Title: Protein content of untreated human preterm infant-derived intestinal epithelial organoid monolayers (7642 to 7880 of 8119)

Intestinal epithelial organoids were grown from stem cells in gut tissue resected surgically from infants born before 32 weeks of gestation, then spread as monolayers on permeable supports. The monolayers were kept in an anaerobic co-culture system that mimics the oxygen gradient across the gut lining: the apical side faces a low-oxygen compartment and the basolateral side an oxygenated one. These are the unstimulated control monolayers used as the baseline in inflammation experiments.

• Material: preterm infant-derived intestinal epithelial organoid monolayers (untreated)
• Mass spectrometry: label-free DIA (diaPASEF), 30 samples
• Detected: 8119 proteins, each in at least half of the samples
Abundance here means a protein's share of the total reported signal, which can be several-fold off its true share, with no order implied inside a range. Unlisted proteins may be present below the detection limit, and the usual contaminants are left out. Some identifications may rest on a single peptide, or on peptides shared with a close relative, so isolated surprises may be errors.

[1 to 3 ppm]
• ABCA7, Phospholipid-transporting ATPase ABCA7 [Q8IZY2]
• ABCC6, ATP-binding cassette sub-family C member 6 [O95255]
• ADAT3, Probable inactive tRNA-specific adenosine deaminase-like protein 3 [Q96EY9]
• ADGRG1, Adhesion G-protein coupled receptor G1 [Q9Y653]
• ALKBH4, Alpha-ketoglutarate-dependent dioxygenase alkB homolog 4 [Q9NXW9]
• ANK1, Ankyrin-1 [P16157]
• ANKRD11, Ankyrin repeat domain-containing protein 11 [Q6UB99]
• APBB2, Amyloid beta precursor protein binding family B member 2 [Q92870]
• APOBEC3B, DNA dC->dU-editing enzyme APOBEC-3B [Q9UH17]
• APOL6, Apolipoprotein L6 [Q9BWW8]
• AREG, Amphiregulin [P15514]
• ARHGAP29, Rho GTPase-activating protein 29 [Q52LW3]
• ARHGEF17, Rho guanine nucleotide exchange factor 17 [Q96PE2]
• ARHGEF40, Rho guanine nucleotide exchange factor 40 [Q8TER5]
• ARV1, Protein ARV1 [Q9H2C2]
• AS3MT, Arsenite methyltransferase [Q9HBK9]
• ASB8, Ankyrin repeat and SOCS box protein 8 [Q9H765]
• ATAT1, Alpha-tubulin N-acetyltransferase 1 [Q5SQI0]
• ATF2, Cyclic AMP-dependent transcription factor ATF-2 [P15336]
• ATG4C, Cysteine protease ATG4C [Q96DT6]
• ATG4D, Cysteine protease ATG4D [Q86TL0]
• ATOSB, Atos homolog protein B [Q7L5A3]
• B3GALNT2, UDP-GalNAc:beta-1,3-N-acetylgalactosaminyltransferase 2 [Q8NCR0]
• B4GALNT3, Beta-1,4-N-acetylgalactosaminyltransferase 3 [Q6L9W6]
• BRPF3, Bromodomain and PHD finger-containing protein 3 [Q9ULD4]
• C5orf22, UPF0489 protein C5orf22 [Q49AR2]
• CABLES2, CDK5 and ABL1 enzyme substrate 2 [Q9BTV7]
• CADM1, Cell adhesion molecule 1 [Q9BY67]
• CASD1, N-acetylneuraminate (7)9-O-acetyltransferase [Q96PB1]
• CCDC59, Thyroid transcription factor 1-associated protein 26 [Q9P031]
• CCDC61, Centrosomal protein CCDC61 [Q9Y6R9]
• CCL28, C-C motif chemokine 28 [Q9NRJ3]
• CDK1, Cyclin-dependent kinase 1 [P06493]
• CEP104, Centrosomal protein of 104 kDa [O60308]
• CHST14, Carbohydrate sulfotransferase 14 [Q8NCH0]
• CIDEC, Lipid transferase CIDEC [Q96AQ7]
• CLDN4, Claudin-4 [O14493]
• COQ2, 4-hydroxybenzoate polyprenyltransferase, mitochondrial [Q96H96]
• CP, Ceruloplasmin [P00450]
• CPE, Carboxypeptidase E [P16870]
• CRTC3, CREB-regulated transcription coactivator 3 [Q6UUV7]
• CTSV, Cathepsin L2 [O60911]
• CUSTOS, Protein CUSTOS [Q96C57]
• CWF19L2, CWF19-like protein 2 [Q2TBE0]
• CYP2U1, Cytochrome P450 2U1 [Q7Z449]
• CYP4X1, Cytochrome P450 4X1 [Q8N118]
• DACH1, Dachshund homolog 1 [Q9UI36]
• DCP1B, mRNA-decapping enzyme 1B [Q8IZD4]
• DCUN1D5, DCN1-like protein 5 [Q9BTE7]
• DDX28, Probable ATP-dependent RNA helicase DDX28 [Q9NUL7]
• DEF8, Differentially expressed in FDCP 8 homolog [Q6ZN54]
• DENND11, DENN domain-containing protein 11 [A4D1U4]
• DENND3, DENN domain-containing protein 3 [A2RUS2]
• DHX40, Probable ATP-dependent RNA helicase DHX40 [Q8IX18]
• DIPK1B, Divergent protein kinase domain 1B [Q5VUD6]
• DNMT3A, DNA (cytosine-5)-methyltransferase 3A [Q9Y6K1]
• DPH5, Diphthine methyl ester synthase [Q9H2P9]
• DROSHA, Ribonuclease 3 [Q9NRR4]
• DUSP1, Dual specificity protein phosphatase 1 [P28562]
• DUSP14, Dual specificity protein phosphatase 14 [O95147]
• ECD, Protein ecdysoneless homolog [O95905]
• EEF1AKMT2, EEF1A lysine methyltransferase 2 [Q5JPI9]
• EHF, ETS homologous factor [Q9NZC4]
• EMP3, Epithelial membrane protein 3 [P54852]
• EMSY, BRCA2-interacting transcriptional repressor EMSY [Q7Z589]
• ENPEP, Glutamyl aminopeptidase [Q07075]
• ENTR1, Endosome-associated-trafficking regulator 1 [Q96C92]
• EPAS1, Endothelial PAS domain-containing protein 1 [Q99814]
• ERCC6L, DNA excision repair protein ERCC-6-like [Q2NKX8]
• EXTL2, Exostosin-like 2 [Q9UBQ6]
• EXTL3, Exostosin-like 3 [O43909]
• FAM174A, Membrane protein FAM174A [Q8TBP5]
• FBXO11, F-box only protein 11 [Q86XK2]
• FBXO30, F-box only protein 30 [Q8TB52]
• FBXO44, F-box only protein 44 [Q9H4M3]
• FEM1B, Protein fem-1 homolog B [Q9UK73]
• FKBP7, Peptidyl-prolyl cis-trans isomerase FKBP7 [Q9Y680]
• FKBPL, FK506-binding protein-like [Q9UIM3]
• FOXO1/FOXO4/FOXO6, Forkhead box protein O1 [Q12778]
• GATA4, Transcription factor GATA-4 [P43694]
• GATAD1, GATA zinc finger domain-containing protein 1 [Q8WUU5]
• GLYATL1, Glycine N-acyltransferase-like protein 1 [Q969I3]
• GPATCH11, G patch domain-containing protein 11 [Q8N954]
• GPRIN3, G protein-regulated inducer of neurite outgrowth 3 [Q6ZVF9]
• GPX3, Glutathione peroxidase 3 [P22352]
• GREB1L, GREB1-like protein [Q9C091]
• HDAC10, Polyamine deacetylase HDAC10 [Q969S8]
• HEMK2, Methyltransferase HEMK2 [Q9Y5N5]
• HEXD, Hexosaminidase D [Q8WVB3]
• HPS1, BLOC-3 complex member HPS1 [Q92902]
• HTD2, Hydroxyacyl-thioester dehydratase type 2, mitochondrial [P86397]
• HYAL2, Hyaluronidase-2 [Q12891]
• ICAM1, Intercellular adhesion molecule 1 [P05362]
• IFIT2, Interferon-induced protein with tetratricopeptide repeats 2 [P09913]
• IFT140, Intraflagellar transport protein 140 homolog [Q96RY7]
• IFT70A, Intraflagellar transport protein 70A [Q86WT1]
• IFT81, Intraflagellar transport protein 81 homolog [Q8WYA0]
• ING1, Inhibitor of growth protein 1 [Q9UK53]
• ING2, Inhibitor of growth protein 2 [Q9H160]
• INO80D, INO80 complex subunit D [Q53TQ3]
• INTS6L, Integrator complex subunit 6-like [Q5JSJ4]
• JCHAIN, Immunoglobulin J chain [P01591]
• KDM6B, Lysine-specific demethylase 6B [O15054]
• KIAA0232, Uncharacterized protein KIAA0232 [Q92628]
• KLF3, Krueppel-like factor 3 [P57682]
• KLHL20, Kelch-like protein 20 [Q9Y2M5]
• KPNA2, Importin subunit alpha-1 [P52292]
• KRIT1, Krev interaction trapped protein 1 [O00522]
• LENG1, Leukocyte receptor cluster member 1 [Q96BZ8]
• LIG1, DNA ligase 1 [P18858]
• LIPT1, Lipoyl amidotransferase LIPT1, mitochondrial [Q9Y234]
• LMCD1, LIM and cysteine-rich domains protein 1 [Q9NZU5]
• LPAR1, Lysophosphatidic acid receptor 1 [Q92633]
• LRIG1, Leucine-rich repeats and immunoglobulin-like domains protein 1 [Q96JA1]
• LRIG2, Leucine-rich repeats and immunoglobulin-like domains protein 2 [O94898]
• LSM5, U6 snRNA-associated Sm-like protein LSm5 [Q9Y4Y9]
• LTBP1, Latent-transforming growth factor beta-binding protein 1 [Q14766]
• LZTS3, Leucine zipper putative tumor suppressor 3 [O60299]
• MAF, Transcription factor Maf [O75444]
• MBIP, MAP3K12-binding inhibitory protein 1 [Q9NS73]
• MED26, Mediator of RNA polymerase II transcription subunit 26 [O95402]
• Mgu, Uroporphyrinogen-III synthase [P10746]
• MIDN, Midnolin [Q504T8]
• MIEF2, Mitochondrial dynamics protein MID49 [Q96C03]
• MMEL1, Membrane metallo-endopeptidase-like 1 [Q495T6]
• MSL1, Male-specific lethal 1 homolog [Q68DK7]
• MT1E, Metallothionein-1E [P04732]
• MTF2, Metal-response element-binding transcription factor 2 [Q9Y483]
• MTG2, Mitochondrial ribosome-associated GTPase 2 [Q9H4K7]
• MUC5AC, Mucin-5AC [P98088]
• MXD1, Max dimerization protein 1 [Q05195]
• NAA38, N-alpha-acetyltransferase 38, NatC auxiliary subunit [Q9BRA0]
• NAA40, N-alpha-acetyltransferase 40 [Q86UY6]
• NABP2, SOSS complex subunit B1 [Q9BQ15]
• NACC2, Nucleus accumbens-associated protein 2 [Q96BF6]
• NAPB, Beta-soluble NSF attachment protein [Q9H115]
• NEK4, Serine/threonine-protein kinase Nek4 [P51957]
• NR2C2AP, Nuclear receptor 2C2-associated protein [Q86WQ0]
• NR5A2, Nuclear receptor subfamily 5 group A member 2 [O00482]
• NRP1, Neuropilin-1 [O14786]
• NT5C3B, 7-methylguanosine phosphate-specific 5'-nucleotidase [Q969T7]
• NVL, Nuclear valosin-containing protein-like [O15381]
• OFD1, Centriole and centriolar satellite protein OFD1 [O75665]
• OLFM4, Olfactomedin-4 [Q6UX06]
• ORC1, Origin recognition complex subunit 1 [Q13415]
• PBX2, Pre-B-cell leukemia transcription factor 2 [P40425]
• PCSK6, Proprotein convertase subtilisin/kexin type 6 [P29122]
• PDCD2, Programmed cell death protein 2 [Q16342]
• PDZD7, PDZ domain-containing protein 7 [Q9H5P4]
• PIK3IP1, Phosphoinositide-3-kinase-interacting protein 1 [Q96FE7]
• PIM1, Serine/threonine-protein kinase pim-1 [P11309]
• PIP5K1C, Phosphatidylinositol 4-phosphate 5-kinase type-1 gamma [O60331]
• PJA1, E3 ubiquitin-protein ligase Praja-1 [Q8NG27]
• PLA2G6, 85/88 kDa calcium-independent phospholipase A2 [O60733]
• PLEKHM1, Pleckstrin homology domain-containing family M member 1 [Q9Y4G2]
• POLR1E, DNA-directed RNA polymerase I subunit RPA49 [Q9GZS1]
• POT1, Protection of telomeres protein 1 [Q9NUX5]
• PPM1H, Protein phosphatase 1H [Q9ULR3]
• PPP1R14A, Protein phosphatase 1 regulatory subunit 14A [Q96A00]
• PPP2R3A, Serine/threonine-protein phosphatase 2A regulatory subunit B'' subunit alpha [Q06190]
• PRR12, Proline-rich protein 12 [Q9ULL5]
• PRSS12, Neurotrypsin [P56730]
• PTAR1, Protein prenyltransferase alpha subunit repeat-containing protein 1 [Q7Z6K3]
• PWWP2B, PWWP domain-containing protein 2B [Q6NUJ5]
• RAD17, Cell cycle checkpoint protein RAD17 [O75943]
• RBM23, Probable RNA-binding protein 23 [Q86U06]
• RBM41, RNA-binding protein 41 [Q96IZ5]
• RC3H2, Roquin-2 [Q9HBD1]
• RIC8B, Chaperone Ric-8B [Q9NVN3]
• RINL, Ras and Rab interactor-like protein [Q6ZS11]
• RIOK2, Serine/threonine-protein kinase RIO2 [Q9BVS4]
• RNASEH2C, Ribonuclease H2 subunit C [Q8TDP1]
• RNF220, E3 ubiquitin-protein ligase RNF220 [Q5VTB9]
• RNF41, E3 ubiquitin-protein ligase NRDP1 [Q9H4P4]
• RRAGB, Ras-related GTP-binding protein B [Q5VZM2]
• RRP36, Ribosomal RNA processing protein 36 homolog [Q96EU6]
• RUBCN, Run domain Beclin-1-interacting and cysteine-rich domain-containing protein [Q92622]
• RUNX1, Runt-related transcription factor 1 [Q01196]
• SAMD8, Sphingomyelin synthase-related protein 1 [Q96LT4]
• SEC14L1, SEC14-like protein 1 [Q92503]
• SEMA3C, Semaphorin-3C [Q99985]
• SEMA3G, Semaphorin-3G [Q9NS98]
• SETDB1, Histone-lysine N-methyltransferase SETDB1 [Q15047]
• SETMAR, Histone-lysine N-methyltransferase SETMAR [Q53H47]
• SHANK2, SH3 and multiple ankyrin repeat domains protein 2 [Q9UPX8]
• SHARPIN, Sharpin [Q9H0F6]
• SIDT1, SID1 transmembrane family member 1 [Q9NXL6]
• SIK3, Serine/threonine-protein kinase SIK3 [Q9Y2K2]
• SIN3B, Paired amphipathic helix protein Sin3b [O75182]
• SLC29A3, Equilibrative nucleoside transporter 3 [Q9BZD2]
• SLC38A2, Sodium-coupled neutral amino acid symporter 2 [Q96QD8]
• SLC43A2, Large neutral amino acids transporter small subunit 4 [Q8N370]
• SLC7A6, Y+L amino acid transporter 2 [Q92536]
• SMIM7, Small integral membrane protein 7 [Q9BQ49]
• SNRNP48, U11/U12 small nuclear ribonucleoprotein 48 kDa protein [Q6IEG0]
• SNUPN, Snurportin-1 [O95149]
• SNX16, Sorting nexin-16 [P57768]
• SOWAHD, Ankyrin repeat domain-containing protein SOWAHD [A6NJG2]
• SOX6, Transcription factor SOX-6 [P35712]
• SPIRE2, Protein spire homolog 2 [Q8WWL2]
• SPOUT1, 28S rRNA (uridine-N(3))-methyltransferase [Q5T280]
• SPPL3, Signal peptide peptidase-like 3 [Q8TCT6]
• SPRING1, SREBP regulating gene protein [Q9H741]
• STARD13, StAR-related lipid transfer protein 13 [Q9Y3M8]
• SYT7, Synaptotagmin-7 [O43581]
• TASOR2, Protein TASOR 2 [Q5VWN6]
• TFF3, Trefoil factor 3 [Q07654]
• TFPT, TCF3 fusion partner [P0C1Z6]
• TGFBR2, TGF-beta receptor type-2 [P37173]
• THADA, tRNA (32-2'-O)-methyltransferase regulator THADA [Q6YHU6]
• TIMP3, Metalloproteinase inhibitor 3 [P35625]
• TMEM127, Transmembrane protein 127 [O75204]
• TMEM161A, Transmembrane protein 161A [Q9NX61]
• TMIGD1, Transmembrane and immunoglobulin domain-containing protein 1 [Q6UXZ0]
• TNFRSF19, Tumor necrosis factor receptor superfamily member 19 [Q9NS68]
• TRAK1, Trafficking kinesin-binding protein 1 [Q9UPV9]
• TRMT2B, tRNA (uracil-5-)-methyltransferase homolog B [Q96GJ1]
• TRUB2, Pseudouridylate synthase TRUB2, mitochondrial [O95900]
• TTC5, Tetratricopeptide repeat protein 5 [Q8N0Z6]
• TTI1, TELO2-interacting protein 1 homolog [O43156]
• TXNL4B, Thioredoxin-like protein 4B [Q9NX01]
• UBE2L6, Ubiquitin/ISG15-conjugating enzyme E2 L6 [O14933]
• UBXN2A, UBX domain-containing protein 2A [P68543]
• UQCC3, Ubiquinol-cytochrome-c reductase complex assembly factor 3 [Q6UW78]
• URB2, Unhealthy ribosome biogenesis protein 2 homolog [Q14146]
• UTP23, rRNA-processing protein UTP23 homolog [Q9BRU9]
• UTP25, U3 small nucleolar RNA-associated protein 25 homolog [Q68CQ4]
• WDR47, WD repeat-containing protein 47 [O94967]
• WDR54, WD repeat-containing protein 54 [Q9H977]
• WWTR1, WW domain-containing transcription regulator protein 1 [Q9GZV5]
• ZBTB1, Zinc finger and BTB domain-containing protein 1 [Q9Y2K1]
• ZBTB20, Zinc finger and BTB domain-containing protein 20 [Q9HC78]
• ZFPM1, Zinc finger protein ZFPM1 [Q8IX07]
• ZFYVE28, Lateral signaling target protein 2 homolog [Q9HCC9]
• ZNF428, Zinc finger protein 428 [Q96B54]
• ZNF516, Zinc finger protein 516 [Q92618]
• ZNF644, Zinc finger protein 644 [Q9H582]
• ZNF646, Zinc finger protein 646 [O15015]
• ZNF827, Zinc finger protein 827 [Q17R98]